**Homo sapiens Palmitoyltransferase ZDHHC14 (ZDHHC14)**

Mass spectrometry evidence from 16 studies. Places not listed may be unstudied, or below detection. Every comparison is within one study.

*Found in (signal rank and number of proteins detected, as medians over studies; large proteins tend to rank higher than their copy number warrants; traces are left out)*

* blood: no. 1500 of 3400 (1 study)
* temporal cortex: no. 2800 of 5300 (1 study)
* substantia nigra: no. 2900 of 5200 (1 study)

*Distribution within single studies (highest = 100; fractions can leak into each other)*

* BT-549 cells 100, HCC1954 cells 91, HCC1187 cells 76, HCC1937 cells 66, down to MCF7 cells 37
* CCRF-SB cells 100, ALL-PO cells 74, Kasumi-10 cells 68, 697 cells 38, down to HPB-ALL cells 7

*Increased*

* LYSET knockout vs wild type [lysosomes purified from human HEK293T cells]: 11× (n=3)
* RSL3 vs vehicle (DMSO) [human HT-1080 fibrosarcoma cells]: 1.5× (n=3)
* 10 mM FAC vs untreated [human Huh7 hepatoma cells]: 1.6× (n=4)
* 10 mM FAC with copper vs untreated [human Huh7 hepatoma cells]: 1.7× (n=4)
* day 17 of differentiation vs day 0 iPSCs [human Ff-I01 iPSCs differentiated into hepatocyte-like cells in 2D culture]: 3.2× (n=2)
* MYLIP knockdown vs non-targeting control [lysosomes isolated by Lyso-IP from human K562 CRISPRi cells (total lysosomal extract)]: 1.7× (n=3)
* ATP6V1E1 knockdown vs non-targeting control [lysosomes isolated by Lyso-IP from human K562 CRISPRi cells (total lysosomal extract)]: 2.6× (n=3)
* differentiation for 10 days vs undifferentiated, wild type [human SH-SY5Y neuroblastoma cells]: 4× (n=3)
* temozolomide for 3 days vs untreated [human U251 glioblastoma cells under continuous temozolomide treatment]: 1.6× (n=5)

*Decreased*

* day 4 of differentiation vs day 0 iPSCs [human Ff-I01 iPSCs differentiated into hepatocyte-like cells in 2D culture]: 2× (n=2)
* day 7 of differentiation vs day 0 iPSCs [human Ff-I01 iPSCs differentiated into hepatocyte-like cells in 2D culture]: 2.3× (n=3)
* day 9 of differentiation vs day 0 iPSCs [human Ff-I01 iPSCs differentiated into hepatocyte-like cells in 2D culture]: 2.3× (n=3)
* day 11 of differentiation vs day 0 iPSCs [human Ff-I01 iPSCs differentiated into hepatocyte-like cells in 2D culture]: 1.8× (n=3)
* RMC-7977 (168 h) vs DMSO [human PANC-1 pancreatic cancer cells]: 1.6× (n=3)

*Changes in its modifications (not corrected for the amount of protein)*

* S455 phosphorylation (Q8IZN3): glucagon vs vehicle [human hepatocellular carcinoma cells, phosphopeptide-enriched]: 2.1× lower (n=4)
* S455 phosphorylation (Q8IZN3): 10% serum (10 min) vs untreated [human ML-1 cells]: 3.6× lower (n=4)
* S455 phosphorylation (Q8IZN3): LB-100 (4 µM, 12 h) vs untreated [human SW-480 colorectal adenocarcinoma cells]: 1.7× lower (n=4)
* S473 phosphorylation (Q8IZN3): 10% serum (10 min) vs untreated [human BT-474 cells]: 4.2× lower (n=4)
* S473 phosphorylation (Q8IZN3): 10% serum (10 min) vs untreated [human DLD-1 cells]: 2.4× lower (n=4)